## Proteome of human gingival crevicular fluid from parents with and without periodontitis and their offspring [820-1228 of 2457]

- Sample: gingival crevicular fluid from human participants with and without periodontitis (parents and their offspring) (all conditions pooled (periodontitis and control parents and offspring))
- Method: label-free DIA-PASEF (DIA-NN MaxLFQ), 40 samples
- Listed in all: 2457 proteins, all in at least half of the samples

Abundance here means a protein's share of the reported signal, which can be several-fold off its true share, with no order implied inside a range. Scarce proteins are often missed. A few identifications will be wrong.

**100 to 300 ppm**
gene	name
ABI1	Abl interactor 1
ACO1	Cytoplasmic aconitate hydratase
ACP1	Low molecular weight phosphotyrosine protein phosphatase
AKR1B10	Aldo-keto reductase family 1 member B10
ALDH16A1	Aldehyde dehydrogenase family 16 member A1
ALOX5	Polyunsaturated fatty acid 5-lipoxygenase
ARF5	ADP-ribosylation factor 5
ARPC1A	Actin-related protein 2/3 complex subunit 1A
ARPC5L	Actin-related protein 2/3 complex subunit 5-like protein
BLMH	Bleomycin hydrolase
BSG	Basigin
C1RL	Complement C1r subcomponent-like protein
CAPNS1	Calpain small subunit 1
CD14	Monocyte differentiation antigen CD14
CDC42	Cell division control protein 42 homolog
Chaperone	Chaperone
CLEC3B	Tetranectin
CLTB	Clathrin light chain B
COPB1	Coatomer subunit beta
COPG1	Coatomer subunit gamma-1
CORO7	Coronin-7
COX7A2	Cytochrome c oxidase subunit 7A2, mitochondrial
CRYZ	Quinone oxidoreductase
CSRP1	Cysteine and glycine-rich protein 1
CTBS	Di-N-acetylchitobiase
CTNND1	Catenin delta-1
CYP4F3	Cytochrome P450 4F3
DARS1	Aspartate--tRNA ligase, cytoplasmic
DCTN3	Dynactin subunit 3
DMKN	Dermokine
DYNLRB1	Dynein light chain roadblock-type 1
EIF3I	Eukaryotic translation initiation factor 3 subunit I
EIF4A3	Eukaryotic initiation factor 4A-III
EIF4G1	Eukaryotic translation initiation factor 4 gamma 1
ELMO1	Engulfment and cell motility protein 1
EML2	Echinoderm microtubule-associated protein-like 2
EPRS1	Bifunctional glutamate/proline--tRNA ligase
EVI2B	Protein EVI2B
F12	Coagulation factor XII
FARSB	Phenylalanine--tRNA ligase beta subunit
FBLN1	Fibulin-1
FCN1	Ficolin-1
FDPS	Farnesyl pyrophosphate synthase
GCLM	Glutamate--cysteine ligase regulatory subunit
GDI1	Rab GDP dissociation inhibitor alpha
GFPT1	Glutamine--fructose-6-phosphate aminotransferase [isomerizing] 1
GGCT	Gamma-glutamylcyclotransferase
GLRX3	Glutaredoxin-3
GNG12	Guanine nucleotide-binding protein G(I)/G(S)/G(O) subunit gamma-12
GYG1	Glycogenin-1
HARS1	Histidine--tRNA ligase, cytoplasmic
HCK	Tyrosine-protein kinase HCK
HDAC1	Histone deacetylase 1
HK1	Hexokinase-1
HLA-A	HLA class I histocompatibility antigen, A alpha chain
HNRNPF	Heterogeneous nuclear ribonucleoprotein F
HNRNPH3	Heterogeneous nuclear ribonucleoprotein H3
IARS1	Isoleucine--tRNA ligase, cytoplasmic
ICAM1	Intercellular adhesion molecule 1
IDE	Insulin-degrading enzyme
IDH3A	Isocitrate dehydrogenase [NAD] subunit alpha, mitochondrial
IGKV1-27	Immunoglobulin kappa variable 1-27
IGKV1-39/IGKV1D-39	Immunoglobulin kappa variable 1-39
IGLV3-19	Immunoglobulin lambda variable 3-19
ILF3	Interleukin enhancer-binding factor 3
ITGB4	Integrin beta-4
KHSRP	Far upstream element-binding protein 2
KLC1	Kinesin light chain 1
KRT15	Keratin, type I cytoskeletal 15
KRT80	Keratin, type II cytoskeletal 80
KTN1	Kinectin
LAMTOR1	Ragulator complex protein LAMTOR1
LRRC47	Leucine-rich repeat-containing protein 47
LSM8	U6 snRNA-associated Sm-like protein LSm8
LXN	Latexin
MAP4	Microtubule-associated protein 4
MARCKS	Myristoylated alanine-rich C-kinase substrate
MATR3	Matrin-3
MBL2	Mannose-binding protein C
ME2	NAD-dependent malic enzyme, mitochondrial
MGAM	Maltase-glucoamylase
MX1	Interferon-induced GTP-binding protein Mx1
MYH14	Myosin-14
NDUFV2	NADH dehydrogenase [ubiquinone] flavoprotein 2, mitochondrial
NIT2	Omega-amidase NIT2
NQO2	Ribosyldihydronicotinamide dehydrogenase [quinone]
NSF	Vesicle-fusing ATPase
NT5C2	Cytosolic purine 5'-nucleotidase
PACSIN2	Protein kinase C and casein kinase substrate in neurons protein 2
PAFAH1B1	Platelet-activating factor acetylhydrolase IB subunit beta
PDCD10	Programmed cell death protein 10
PDCD6	Programmed cell death protein 6
Phosphoglycerate	Phosphoglycerate
PKP3	Plakophilin-3
PLCG2	1-phosphatidylinositol 4,5-bisphosphate phosphodiesterase gamma-2
PLTP	Phospholipid transfer protein
PPP1R12A	Protein phosphatase 1 regulatory subunit 12A
PPP2R2A	Serine/threonine-protein phosphatase 2A 55 kDa regulatory subunit B alpha isoform
PRDX4	Peroxiredoxin-4
PRKDC	DNA-dependent protein kinase catalytic subunit
PSMB9	Proteasome subunit beta type-9
PSMD2	26S proteasome non-ATPase regulatory subunit 2
PSMD9	26S proteasome non-ATPase regulatory subunit 9
PTPRJ	Receptor-type tyrosine-protein phosphatase eta
PTX3	Pentraxin-related protein PTX3
Putative	Putative
QSOX1	Sulfhydryl oxidase 1
RAD23B	UV excision repair protein RAD23 homolog B
RALB	Ras-related protein Ral-B
RAP2B	Ras-related protein Rap-2b
RARS1	Arginine--tRNA ligase, cytoplasmic
RBMX	RNA-binding motif protein, X chromosome
RPA3	Replication protein A 14 kDa subunit
RPL17	Large ribosomal subunit protein uL22
RPL23	Large ribosomal subunit protein uL14
RPS2	Small ribosomal subunit protein uS5
RPS20	Small ribosomal subunit protein uS10
RUVBL2	RuvB-like 2
SEC24C	Protein transport protein Sec24C
SEPTIN2	Septin-2
SEQF2745_03153	2,3-bisphosphoglycerate-dependent
SERPINB2	Plasminogen activator inhibitor 2
SKAP2	Src kinase-associated phosphoprotein 2
SNX3	Sorting nexin-3
SNX5	Sorting nexin-5
SPN	Leukosialin
SRM	Spermidine synthase
SSR1	Translocon-associated protein subunit alpha
STK24	Serine/threonine-protein kinase 24
TARS1	Threonine--tRNA ligase 1, cytoplasmic
TGFBI	Transforming growth factor-beta-induced protein ig-h3
TMPRSS11E	Transmembrane protease serine 11E
TTLL12	Tubulin--tyrosine ligase-like protein 12
TWF2	Twinfilin-2
TXNDC5	Thioredoxin domain-containing protein 5
UFL1	E3 UFM1-protein ligase 1
VAMP8	Vesicle-associated membrane protein 8
VPS29	Vacuolar protein sorting-associated protein 29
WARS1	Tryptophan--tRNA ligase, cytoplasmic
XPNPEP1	Xaa-Pro aminopeptidase 1

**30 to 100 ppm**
symbol	description
ABHD14B	Putative protein-lysine deacylase ABHD14B
ACAA1	3-ketoacyl-CoA thiolase, peroxisomal
ACAT1	Acetyl-CoA acetyltransferase, mitochondrial
ADD1	Alpha-adducin
ADH5	Alcohol dehydrogenase class-3
ADH7	All-trans-retinol dehydrogenase [NAD(+)] ADH7
AGL	Glycogen debranching enzyme
AHNAK2	Protein AHNAK2
AIF1	Allograft inflammatory factor 1
AKR7A2	Aflatoxin B1 aldehyde reductase member 2
ALAD	Delta-aminolevulinic acid dehydratase
ALDH4A1	Delta-1-pyrroline-5-carboxylate dehydrogenase, mitochondrial
ALDH7A1	Alpha-aminoadipic semialdehyde dehydrogenase
ANKRD22	Ankyrin repeat domain-containing protein 22
ANPEP	Aminopeptidase N
AP1B1	AP-1 complex subunit beta-1
AP2A1	AP-2 complex subunit alpha-1
APBB1IP	Amyloid beta A4 precursor protein-binding family B member 1-interacting protein
API5	Apoptosis inhibitor 5
APPL1	DCC-interacting protein 13-alpha
ARAP1	Arf-GAP with Rho-GAP domain, ANK repeat and PH domain-containing protein 1
ARF6	ADP-ribosylation factor 6
ARHGAP25	Rho GTPase-activating protein 25
ARHGAP4	Rho GTPase-activating protein 4
ARHGAP45	Rho GTPase-activating protein 45
ARHGEF1	Rho guanine nucleotide exchange factor 1
ATG3	Ubiquitin-like-conjugating enzyme ATG3
ATL3	Atlastin-3
ATP1B1	Sodium/potassium-transporting ATPase subunit beta-1
ATP5F1D	ATP synthase F(1) complex subunit delta, mitochondrial
ATP6V1C1	V-type proton ATPase subunit C 1
ATRN	Attractin
BAG3	BAG family molecular chaperone regulator 3
BIN2	Bridging integrator 2
BTD	Biotinidase
C11orf54	Ester hydrolase C11orf54
CA4	Carbonic anhydrase 4
CAPN2	Calpain-2 catalytic subunit
CARS1	Cysteine--tRNA ligase, cytoplasmic
CCT2	T-complex protein 1 subunit beta
CD2AP	CD2-associated protein
CD44	CD44 antigen
CDC37	Hsp90 co-chaperone Cdc37
CDH5	Cadherin-5
CHMP4B	Charged multivesicular body protein 4b
CKB	Creatine kinase B-type
CKMT1A	Creatine kinase U-type, mitochondrial
CLINT1	Clathrin interactor 1
CNPY2	Protein canopy homolog 2
COPS5	COP9 signalosome complex subunit 5
CORO1B	Coronin-1B
CPPED1	Serine/threonine-protein phosphatase CPPED1
CRKL	Crk-like protein
CST1	Cystatin-SN
CYFIP1	Cytoplasmic FMR1-interacting protein 1
Cysteine	Cysteine
DCTN1	Dynactin subunit 1
DDI2	Protein DDI1 homolog 2
DDX39B	Spliceosome RNA helicase DDX39B
DDX6	Probable ATP-dependent RNA helicase DDX6
DIAPH1	Protein diaphanous homolog 1
DLD	Dihydrolipoyl dehydrogenase, mitochondrial
DLST	Dihydrolipoyllysine-residue succinyltransferase component of 2-oxoglutarate dehydrogenase complex, mitochondrial
DNM1L	Dynamin-1-like protein
DNPEP	Aspartyl aminopeptidase
DPYD	Dihydropyrimidine dehydrogenase [NADP(+)]
DSG2	Desmoglein-2
DYNC1LI1	Cytoplasmic dynein 1 light intermediate chain 1
DYNC1LI2	Cytoplasmic dynein 1 light intermediate chain 2
ECHDC1	Ethylmalonyl-CoA decarboxylase
EIF1AY/EIF1AX	Eukaryotic translation initiation factor 1A, Y-chromosomal
EIF2S1	Eukaryotic translation initiation factor 2 subunit 1
EIF3B	Eukaryotic translation initiation factor 3 subunit B
EIF4E	Eukaryotic translation initiation factor 4E
EIF5	Eukaryotic translation initiation factor 5
ELAVL1	ELAV-like protein 1
ELOC	Elongin-C
ENOPH1	Enolase-phosphatase E1
EPB42	Protein 4.2
EPPK1	Epiplakin
EPS8L2	Epidermal growth factor receptor kinase substrate 8-like protein 2
ERP44	Endoplasmic reticulum resident protein 44
ESYT1	Extended synaptotagmin-1
ETF1	Eukaryotic peptide chain release factor subunit 1
ETFA	Electron transfer flavoprotein subunit alpha, mitochondrial
EWSR1	RNA-binding protein EWS
FAH	Fumarylacetoacetase
FGR	Tyrosine-protein kinase Fgr
FKBP3	Peptidyl-prolyl cis-trans isomerase FKBP3
FKBP4	Peptidyl-prolyl cis-trans isomerase FKBP4
FLG	Filaggrin
FTL	Ferritin light chain
Fumarate	Fumarate
G3BP1	Ras GTPase-activating protein-binding protein 1
GARS1	Glycine--tRNA ligase
GBP1	Guanylate-binding protein 1
GCN1	Stalled ribosome sensor GCN1
GNAQ	Guanine nucleotide-binding protein G(q) subunit alpha
GPD2	Glycerol-3-phosphate dehydrogenase, mitochondrial
GRK2	Beta-adrenergic receptor kinase 1
GUSB	Beta-glucuronidase
GYS1	Glycogen [starch] synthase, muscle
HADH	Hydroxyacyl-coenzyme A dehydrogenase, mitochondrial
HAGH	Hydroxyacylglutathione hydrolase, mitochondrial
HEBP1	Heme-binding protein 1
HEXB	Beta-hexosaminidase subunit beta
HGFAC	Hepatocyte growth factor activator serine protease
HNRNPUL2	Heterogeneous nuclear ribonucleoprotein U-like protein 2
HPRT1	Hypoxanthine-guanine phosphoribosyltransferase
HSPA4L	Heat shock 70 kDa protein 4L
HTATIP2	Protein HTATIP2
HYOU1	Hypoxia up-regulated protein 1
IGFBP3	Insulin-like growth factor-binding protein 3
IGHV4-34	Immunoglobulin heavy variable 4-34
IGKV1-16	Immunoglobulin kappa variable 1-16
IGKV2D-29	Immunoglobulin kappa variable 2D-29
INPP1	Inositol polyphosphate 1-phosphatase
IQGAP2	Ras GTPase-activating-like protein IQGAP2
IST1	IST1 homolog
ITGB1	Integrin beta-1
KCTD12	BTB/POZ domain-containing protein KCTD12
Ketol-acid	Ketol-acid
KLK10	Kallikrein-10
KRT18	Keratin, type I cytoskeletal 18
KYNU	Kynureninase
LANCL1	Glutathione S-transferase LANCL1
LARS1	Leucine--tRNA ligase, cytoplasmic
LCP2	Lymphocyte cytosolic protein 2
LEG1	Protein LEG1 homolog
LMAN1	Protein ERGIC-53
LPCAT2	Lysophosphatidylcholine acyltransferase 2
LRRFIP1	Leucine-rich repeat flightless-interacting protein 1
LRRFIP2	Leucine-rich repeat flightless-interacting protein 2
LSM6	U6 snRNA-associated Sm-like protein LSm6
MAB21L4	Protein mab-21-like 4
MAPK3	Mitogen-activated protein kinase 3
MAT2A	S-adenosylmethionine synthase isoform type-2
ME1	NADP-dependent malic enzyme
MICAL1	[F-actin]-monooxygenase MICAL1
MSRA	Mitochondrial peptide methionine sulfoxide reductase
MTA2	Metastasis-associated protein MTA2
MYO18A	Unconventional myosin-XVIIIa
MYO1C	Unconventional myosin-Ic
NCCRP1	F-box only protein 50
NDUFS1	NADH-ubiquinone oxidoreductase 75 kDa subunit, mitochondrial
NIBAN1	Protein Niban 1
NPC2	NPC intracellular cholesterol transporter 2
NPLOC4	Nuclear protein localization protein 4 homolog
NUCB2	Nucleobindin-2
NUDC	Nuclear migration protein nudC
OGA	Protein O-GlcNAcase
Outer	Outer
PAICS	Bifunctional phosphoribosylaminoimidazole carboxylase/phosphoribosylaminoimidazole succinocarboxamide synthetase
PARVG	Gamma-parvin
PAXX	Protein PAXX
PBDC1	Protein PBDC1
PCNA	Proliferating cell nuclear antigen
PCYOX1	Prenylcysteine oxidase 1
PDLIM7	PDZ and LIM domain protein 7
PDZK1IP1	PDZK1-interacting protein 1
PEPD	Xaa-Pro dipeptidase
Periplasmic	Periplasmic
PFDN2	Prefoldin subunit 2
PFKL	ATP-dependent 6-phosphofructokinase, liver type
PFKP	ATP-dependent 6-phosphofructokinase, platelet type
PHGDH	D-3-phosphoglycerate dehydrogenase
Phosphoglucomutase	Phosphoglucomutase
PLEKHO2	Pleckstrin homology domain-containing family O member 2
PMM2	Phosphomannomutase 2
PPA2	Inorganic pyrophosphatase 2, mitochondrial
PPP3R1	Calcineurin subunit B type 1
PPP4R1	Serine/threonine-protein phosphatase 4 regulatory subunit 1
PRAM1	PML-RARA-regulated adapter molecule 1
PREP	Prolyl endopeptidase
PRKAR1A	cAMP-dependent protein kinase type I-alpha regulatory subunit
PRKAR2A	cAMP-dependent protein kinase type II-alpha regulatory subunit
PRKCD	Protein kinase C delta type
PRPSAP2	Phosphoribosyl pyrophosphate synthase-associated protein 2
PRXL2A	Peroxiredoxin-like 2A
PSMC6	26S proteasome regulatory subunit 10B
PSMD3	26S proteasome non-ATPase regulatory subunit 3
PSMD5	26S proteasome non-ATPase regulatory subunit 5
PSMD8	26S proteasome non-ATPase regulatory subunit 8
PTBP3	Polypyrimidine tract-binding protein 3
PTGR1	Prostaglandin reductase 1
PTK2B	Protein-tyrosine kinase 2-beta
PTPA	Serine/threonine-protein phosphatase 2A activator
PTPN11	Tyrosine-protein phosphatase non-receptor type 11
PTPRE	Receptor-type tyrosine-protein phosphatase epsilon
PTRHD1	Putative peptidyl-tRNA hydrolase PTRHD1
Pyrophosphate--fructose	Pyrophosphate--fructose
QARS1	Glutamine--tRNA ligase
RAB32	Ras-related protein Rab-32
RAB5A	Ras-related protein Rab-5A
RAB8A	Ras-related protein Rab-8A
RALY	RNA-binding protein Raly
RCN1	Reticulocalbin-1
RDX	Radixin
RO60	RNA-binding protein RO60
RPL18	Large ribosomal subunit protein eL18
RPL23A	Large ribosomal subunit protein uL23
RPL24	Large ribosomal subunit protein eL24
RPL26/RPL26L1	Large ribosomal subunit protein uL24
RPL28	Large ribosomal subunit protein eL28
RPL29	Large ribosomal subunit protein eL29
RPN2	Dolichyl-diphosphooligosaccharide--protein glycosyltransferase subunit 2
RPS10	Small ribosomal subunit protein eS10
RPS11	Small ribosomal subunit protein uS17
RPS13	Small ribosomal subunit protein uS15
RPS3A	Small ribosomal subunit protein eS1
RRBP1	Ribosome-binding protein 1
RTN4	Reticulon-4
S100A13	Protein S100-A13
SAMHD1	Deoxynucleoside triphosphate triphosphohydrolase SAMHD1
SARNP	SAP domain-containing ribonucleoprotein
SASH3	SAM and SH3 domain-containing protein 3
SBDS	Ribosome maturation protein SBDS
SCP2	Sterol carrier protein 2
SDHB	Succinate dehydrogenase [ubiquinone] iron-sulfur subunit, mitochondrial
SEC13	Protein SEC13 homolog
SEC31A	Protein transport protein Sec31A
SEQF1596_01791	
SEQF1967_00201	
SEQF2634_01722	
SERPINB6	Serpin B6
SERPINB9	Serpin B9
SF3B1	Splicing factor 3B subunit 1
SFXN1	Sideroflexin-1
SGTA	Small glutamine-rich tetratricopeptide repeat-containing protein alpha
SH3KBP1	SH3 domain-containing kinase-binding protein 1
SHBG	Sex hormone-binding globulin
SIRPA	Tyrosine-protein phosphatase non-receptor type substrate 1
SNCA	Alpha-synuclein
SNX1	Sorting nexin-1
SNX2	Sorting nexin-2
SORD	Sorbitol dehydrogenase
SPCS3	Signal peptidase complex subunit 3
SPINT1	Kunitz-type protease inhibitor 1
SRP14	Signal recognition particle 14 kDa protein
SSB	Lupus La protein
SSBP1	Single-stranded DNA-binding protein, mitochondrial
STXBP2	Syntaxin-binding protein 2
SUGT1	Protein SGT1 homolog
SULT1B1	Sulfotransferase 1B1
SYPL1	Synaptophysin-like protein 1
SYTL1	Synaptotagmin-like protein 1
TACSTD2	Tumor-associated calcium signal transducer 2
TANGO2	Transport and Golgi organization protein 2 homolog
TCN1	Transcobalamin-1
TECR	Very-long-chain enoyl-CoA reductase
TES	Testin
TMED10	Transmembrane emp24 domain-containing protein 10
TMPO	Lamina-associated polypeptide 2, isoforms beta/gamma
TMPRSS11D	Transmembrane protease serine 11D
TOM1	Target of Myb1 membrane trafficking protein
TOR1AIP1	Torsin-1A-interacting protein 1
TPD52	Tumor protein D52
TPP2	Tripeptidyl-peptidase 2
TST	Thiosulfate sulfurtransferase
TUBB3	Tubulin beta-3 chain
TWF1	Twinfilin-1
UNC13D	Protein unc-13 homolog D
UNC45A	Protein unc-45 homolog A
VAV1	Proto-oncogene vav
VDAC3	Non-selective voltage-gated ion channel VDAC3
WAS	Actin nucleation-promoting factor WAS
WBP2	WW domain-binding protein 2
YBX1	Y-box-binding protein 1
YBX3	Y-box-binding protein 3